SM 35:1

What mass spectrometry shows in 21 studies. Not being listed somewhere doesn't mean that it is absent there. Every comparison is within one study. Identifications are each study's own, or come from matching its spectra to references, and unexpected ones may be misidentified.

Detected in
blood plasma (Homo sapiens) | 7 studies
blood serum (Homo sapiens) | 4 studies
retina (Mus musculus) | 2 studies
sciatic nerve (Mus musculus) | 2 studies
blood plasma (Mus musculus) | 2 studies
Huh-7 Lok cells (Homo sapiens) | 1 study
umbilical cord blood plasma (Homo sapiens) | 1 study
cord blood plasma (Homo sapiens) | 1 study
adipose stem cells (Homo sapiens) | 1 study
skeletal muscle (Mus musculus) | 1 study
kidney (Mus musculus) | 1 study
liver (Mus musculus) | 1 study
blood plasma (Rattus norvegicus) | 1 study
supraspinatus muscle (Rattus norvegicus) | 1 study

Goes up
high fat diet vs low fat diet, both with vehicle, in liver of adult male C57BL/6J mice: 2.1× (n=12)